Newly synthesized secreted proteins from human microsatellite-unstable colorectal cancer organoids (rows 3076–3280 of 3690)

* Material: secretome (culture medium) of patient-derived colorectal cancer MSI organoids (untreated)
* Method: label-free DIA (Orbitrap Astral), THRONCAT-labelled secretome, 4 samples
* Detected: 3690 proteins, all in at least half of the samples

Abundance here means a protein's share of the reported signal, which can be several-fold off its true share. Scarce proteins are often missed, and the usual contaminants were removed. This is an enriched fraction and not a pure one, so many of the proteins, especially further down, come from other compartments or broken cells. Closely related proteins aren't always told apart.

Mannose-1-phosphate guanylyltransferase catalytic subunit beta (GMPPB): 0.38 ppm; AP-3 complex subunit mu-1 (AP3M1): 0.38 ppm; Probable RNA-binding protein EIF1AD (EIF1AD): 0.38 ppm; Mannosyl-oligosaccharide glucosidase (MOGS): 0.38 ppm; Sperm-associated antigen 7 (SPAG7): 0.38 ppm; Glycoprotein endo-alpha-1,2-mannosidase (MANEA): 0.38 ppm; Ubiquitin-like protein 7 (UBL7): 0.37 ppm; Dynamin-like GTPase OPA1, mitochondrial (OPA1): 0.37 ppm.
Leucine-rich repeat LGI family member 2 (LGI2): 0.37 ppm; ATP synthase F(1) complex subunit gamma, mitochondrial (ATP5F1C): 0.36 ppm; Fructose-bisphosphate aldolase B (ALDOB): 0.36 ppm; Disks large homolog 3 (DLG3): 0.36 ppm; Fragile X messenger ribonucleoprotein 1 (FMR1): 0.36 ppm; WASH complex subunit 2A (WASHC2A/WASHC2C): 0.36 ppm; Shootin-1 (SHTN1): 0.36 ppm; ADP-ribosylation factor GTPase-activating protein 1 (ARFGAP1): 0.36 ppm.
CCR4-NOT transcription complex subunit 9 (CNOT9): 0.36 ppm; Splicing factor, suppressor of white-apricot homolog (SFSWAP): 0.36 ppm; Ras-responsive element-binding protein 1 (RREB1): 0.35 ppm; Thioredoxin domain-containing protein 9 (TXNDC9): 0.35 ppm; Exosome RNA helicase MTR4 (MTREX): 0.35 ppm; Cullin-5 (CUL5): 0.35 ppm; TBC1 domain family member 10B (TBC1D10B): 0.35 ppm; Myomesin-2 (MYOM2): 0.35 ppm.
DCC-interacting protein 13-alpha (APPL1): 0.35 ppm; Syntaxin-8 (STX8): 0.35 ppm; WD repeat-containing protein 13 (WDR13): 0.35 ppm; Vacuolar protein-sorting-associated protein 25 (VPS25): 0.34 ppm; Malignant T-cell-amplified sequence 1 (MCTS1/MCTS2): 0.34 ppm; Transcription factor BTF3 homolog 4 (BTF3L4): 0.34 ppm; Protein-lysine N-trimethyltransferase SMYD5 (SMYD5): 0.34 ppm; Telomerase Cajal body protein 1 (WRAP53): 0.34 ppm.
Serine/threonine-protein kinase WNK2 (WNK2): 0.34 ppm; Protein transport protein Sec24B (SEC24B): 0.34 ppm; Nucleoredoxin (NXN): 0.34 ppm; Formin-binding protein 4 (FNBP4): 0.34 ppm; Methylthioribose-1-phosphate isomerase (MRI1): 0.34 ppm; Rab9 effector protein with kelch motifs (RABEPK): 0.34 ppm; Heat shock-related 70 kDa protein 2 (HSPA2): 0.34 ppm; DNA-directed RNA polymerases I and III subunit RPAC1 (POLR1C): 0.34 ppm.
Cyclin-dependent kinase 1 (CDK1): 0.34 ppm; Gamma-tubulin complex component 2 (TUBGCP2): 0.34 ppm; Reticulon-4 receptor-like 2 (RTN4RL2): 0.33 ppm; Ras-related protein Rap-1b (RAP1B): 0.33 ppm; Proteasome maturation protein (POMP): 0.33 ppm; Decreased expression in renal and prostate cancer protein (DERPC): 0.33 ppm; Dedicator of cytokinesis protein 9 (DOCK9): 0.33 ppm; Unconventional myosin-Ic (MYO1C): 0.33 ppm.
RRP15-like protein (RRP15): 0.33 ppm; Band 4.1-like protein 1 (EPB41L1): 0.33 ppm; Vacuolar protein sorting-associated protein 18 homolog (VPS18): 0.33 ppm; Dehydrogenase/reductase SDR family member 9 (DHRS9): 0.33 ppm; SH2/SH3 adapter protein NCK1 (NCK1): 0.33 ppm; Golgi phosphoprotein 3 (GOLPH3): 0.33 ppm; PCI domain-containing protein 2 (PCID2): 0.33 ppm; RasGAP-activating-like protein 1 (RASAL1): 0.33 ppm.
Nuclear speckle splicing regulatory protein 1 (NSRP1): 0.33 ppm; C-terminal-binding protein 2 (CTBP2): 0.33 ppm; Long-chain-fatty-acid--CoA ligase 1 (ACSL1): 0.32 ppm; RAB11-binding protein RELCH (RELCH): 0.32 ppm; Zinc finger CCCH domain-containing protein 4 (ZC3H4): 0.32 ppm; NADH dehydrogenase [ubiquinone] iron-sulfur protein 3, mitochondrial (NDUFS3): 0.32 ppm; TBC1 domain family member 5 (TBC1D5): 0.32 ppm; Serine hydrolase RBBP9 (RBBP9): 0.32 ppm.
U3 small nucleolar RNA-associated protein NOL7 (NOL7): 0.32 ppm; Disco-interacting protein 2 homolog A (DIP2A/DIP2C): 0.32 ppm; Bile salt-activated lipase (CEL): 0.32 ppm; PDZ and LIM domain protein 7 (PDLIM7): 0.32 ppm; Proteasome assembly chaperone 3 (PSMG3): 0.32 ppm; C-X-C motif chemokine 6 (CXCL6): 0.32 ppm; Transcriptional repressor p66-alpha (GATAD2A): 0.32 ppm; Protein ZNRD2 (ZNRD2): 0.32 ppm.
BRCA1-associated protein (BRAP): 0.32 ppm; Synaptogyrin-1 (SYNGR1): 0.32 ppm; Protein FRG1 (FRG1): 0.32 ppm; Cleavage and polyadenylation specificity factor subunit 2 (CPSF2): 0.32 ppm; Interleukin-6 receptor subunit alpha (IL6R): 0.32 ppm; Protein transport protein Sec61 subunit beta (SEC61B): 0.32 ppm; Proto-oncogene tyrosine-protein kinase Src (SRC): 0.32 ppm; Guanine nucleotide-binding protein G(i) subunit alpha-3 (GNAI3/GNAI2/GNAI1): 0.32 ppm.
Rho guanine nucleotide exchange factor 1 (ARHGEF1): 0.32 ppm; Disks large-associated protein 5 (DLGAP5): 0.32 ppm; Mitochondrial import receptor subunit TOM34 (TOMM34): 0.31 ppm; Unconventional myosin-Id (MYO1D): 0.31 ppm; WD repeat and FYVE domain-containing protein 1 (WDFY1): 0.31 ppm; Extended synaptotagmin-2 (ESYT2): 0.31 ppm; Uncharacterized protein KIAA1671 (KIAA1671): 0.31 ppm; Inverted formin-2 (INF2): 0.31 ppm.
Nuclear receptor coactivator 5 (NCOA5): 0.31 ppm; Histone chaperone ASF1A (ASF1A): 0.31 ppm; Serum response factor-binding protein 1 (SRFBP1): 0.31 ppm; RWD domain-containing protein 1 (RWDD1): 0.31 ppm; Protein LTV1 homolog (LTV1): 0.31 ppm; Protein sel-1 homolog 1 (SEL1L): 0.3 ppm; ASNSD1 upstream open reading frame protein (ASDURF): 0.3 ppm; Protein FAM107B (FAM107B): 0.3 ppm.
Group 10 secretory phospholipase A2 (PLA2G10): 0.3 ppm; cAMP-dependent protein kinase type I-alpha regulatory subunit (PRKAR1A): 0.3 ppm; Serine/threonine-protein kinase 26 (STK26): 0.3 ppm; Carbamoyl-phosphate synthase [ammonia], mitochondrial (CPS1): 0.3 ppm; Xylosyl- and glucuronyltransferase LARGE2 (LARGE2): 0.3 ppm; Endothelin-converting enzyme 1 (ECE1): 0.3 ppm; Nuclear pore complex protein Nup155 (NUP155): 0.3 ppm; START domain-containing protein 10 (STARD10): 0.3 ppm.
Beta-arrestin-1 (ARRB1): 0.3 ppm; Thioredoxin-related transmembrane protein 4 (TMX4): 0.29 ppm; CDKN2A-interacting protein (CDKN2AIP): 0.29 ppm; Periostin (POSTN): 0.29 ppm; Uracil-DNA glycosylase (UNG): 0.29 ppm; ATP-binding cassette sub-family F member 2 (ABCF2): 0.29 ppm; Protein LSM14 homolog B (LSM14B): 0.28 ppm; Thymidylate kinase (DTYMK): 0.28 ppm.
Splicing factor 3B subunit 5 (SF3B5): 0.28 ppm; Drebrin (DBN1): 0.28 ppm; Phosphorylated adapter RNA export protein (PHAX): 0.28 ppm; Phosphopantothenoylcysteine decarboxylase (PPCDC): 0.28 ppm; Alpha-parvin (PARVA): 0.27 ppm; Heterochromatin protein 1-binding protein 3 (HP1BP3): 0.27 ppm; Unconventional myosin-Vb (MYO5B): 0.27 ppm; Notchless protein homolog 1 (NLE1): 0.27 ppm.
Nuclear factor related to kappa-B-binding protein (NFRKB): 0.27 ppm; Protein Z-dependent protease inhibitor (SERPINA10): 0.27 ppm; Helicase MOV-10 (MOV10): 0.27 ppm; Gamma-soluble NSF attachment protein (NAPG): 0.27 ppm; Cytoplasmic protein NCK2 (NCK2): 0.27 ppm; Rab3 GTPase-activating protein non-catalytic subunit (RAB3GAP2): 0.27 ppm; Haloacid dehalogenase-like hydrolase domain-containing protein 2 (HDHD2): 0.26 ppm; Syntaxin-6 (STX6): 0.26 ppm.
Protein Hook homolog 1 (HOOK1): 0.26 ppm; Protein arginine N-methyltransferase 3 (PRMT3): 0.26 ppm; Protein FAM98A (FAM98A): 0.26 ppm; Transcriptional regulator QRICH1 (QRICH1): 0.26 ppm; PIH1 domain-containing protein 1 (PIH1D1): 0.26 ppm; Oxysterol-binding protein-related protein 8 (OSBPL8): 0.26 ppm; BMP-binding endothelial regulator protein (BMPER): 0.25 ppm; Ecto-ADP-ribosyltransferase 3 (ART3): 0.25 ppm.
Small nuclear ribonucleoprotein F (SNRPF): 0.25 ppm; GPI-anchor transamidase component PIGT (PIGT): 0.25 ppm; Histone acetyltransferase p300 (EP300/CREBBP): 0.25 ppm; Rho guanine nucleotide exchange factor 16 (ARHGEF16): 0.25 ppm; UDP-GlcNAc:betaGal beta-1,3-N-acetylglucosaminyltransferase 9 (B3GNT9): 0.25 ppm; AP-1 complex subunit gamma-like 2 (AP1G2): 0.25 ppm; Transforming acidic coiled-coil-containing protein 2 (TACC2): 0.25 ppm; Cell growth-regulating nucleolar protein (LYAR): 0.24 ppm.
Ketohexokinase (KHK): 0.24 ppm; Nucleolar protein 58 (NOP58): 0.24 ppm; Glutaredoxin-related protein 5, mitochondrial (GLRX5): 0.24 ppm; N(6)-adenosine-methyltransferase catalytic subunit METTL3 (METTL3): 0.24 ppm; Ceramide transfer protein (CERT1): 0.24 ppm; Inner centromere protein (INCENP): 0.24 ppm; Golgi-associated plant pathogenesis-related protein 1 (GLIPR2): 0.24 ppm; Protein flightless-1 homolog (FLII): 0.24 ppm.
DNA-binding protein REPIN1 (REPIN1): 0.24 ppm; DNA repair protein XRCC4 (XRCC4): 0.24 ppm; Ubinuclein-2 (UBN2): 0.23 ppm; Sickle tail protein homolog (KIAA1217): 0.23 ppm; Antiviral innate immune response receptor RIG-I (RIGI): 0.23 ppm; A-kinase anchor protein 13 (AKAP13): 0.23 ppm; Protein tweety homolog 3 (TTYH3): 0.23 ppm; Elongation factor-like GTPase 1 (EFL1): 0.23 ppm.
Transmembrane protein 40 (TMEM40): 0.23 ppm; Exosome complex component MTR3 (EXOSC6): 0.23 ppm; Anaphase-promoting complex subunit 10 (ANAPC10): 0.23 ppm; Citron Rho-interacting kinase (CIT): 0.23 ppm; Splicing factor 45 (RBM17): 0.23 ppm; COP9 signalosome complex subunit 7b (COPS7B): 0.22 ppm; Death-inducer obliterator 1 (DIDO1): 0.22 ppm; Histone chaperone ASF1B (ASF1B): 0.22 ppm.
Superkiller complex protein 8 (SKIC8): 0.22 ppm; Neurabin-2 (PPP1R9B): 0.22 ppm; Ankyrin repeat domain-containing protein 35 (ANKRD35): 0.22 ppm; Myoferlin (MYOF): 0.22 ppm; Taperin (TPRN): 0.22 ppm; mRNA-decapping enzyme 1A (DCP1A): 0.22 ppm; Nuclear inhibitor of protein phosphatase 1 (PPP1R8): 0.22 ppm; Biogenesis of lysosome-related organelles complex 1 subunit 2 (BLOC1S2): 0.22 ppm.
Delta(24)-sterol reductase (DHCR24): 0.22 ppm; Nurim (NRM): 0.22 ppm; Golgin subfamily A member 1 (GOLGA1): 0.22 ppm; V-type proton ATPase subunit H (ATP6V1H): 0.21 ppm; Fibroblast growth factor receptor 2 (FGFR2): 0.21 ppm; Transmembrane protein 25 (TMEM25): 0.21 ppm; Armadillo repeat-containing protein 10 (ARMC10): 0.21 ppm; MAX gene-associated protein (MGA): 0.21 ppm.
Alpha-N-acetylgalactosaminide alpha-2,6-sialyltransferase 1 (ST6GALNAC1): 0.21 ppm; PDZ and LIM domain protein 3 (PDLIM3): 0.21 ppm; Histamine N-methyltransferase (HNMT): 0.21 ppm; Quinone oxidoreductase-like protein 1 (CRYZL1): 0.21 ppm; Zinc finger CCHC domain-containing protein 8 (ZCCHC8): 0.21 ppm; ABHD16B (ABHD16B): 0.21 ppm; ATP-dependent 6-phosphofructokinase, liver type (PFKL): 0.21 ppm; NTPase KAP family P-loop domain-containing protein 1 (NKPD1): 0.21 ppm.
Calcium-binding and coiled-coil domain-containing protein 1 (CALCOCO1): 0.21 ppm; RNA-binding protein 38 (RBM38/RBM24): 0.2 ppm; Constitutive coactivator of PPAR-gamma-like protein 1 (FAM120A): 0.2 ppm; Synaptosomal-associated protein 23 (SNAP23): 0.2 ppm; Lariat debranching enzyme (DBR1): 0.2 ppm; Epoxide hydrolase 1 (EPHX1): 0.2 ppm; Coiled-coil domain-containing protein 9 (CCDC9): 0.2 ppm; Histone deacetylase 1 (HDAC1): 0.2 ppm.
Sushi, nidogen and EGF-like domain-containing protein 1 (SNED1): 0.2 ppm; Sorting nexin-27 (SNX27): 0.2 ppm; GTPase-activating protein and VPS9 domain-containing protein 1 (GAPVD1): 0.19 ppm; HBS1-like protein (HBS1L): 0.19 ppm; NADH dehydrogenase [ubiquinone] 1 alpha subcomplex subunit 8 (NDUFA8): 0.19 ppm.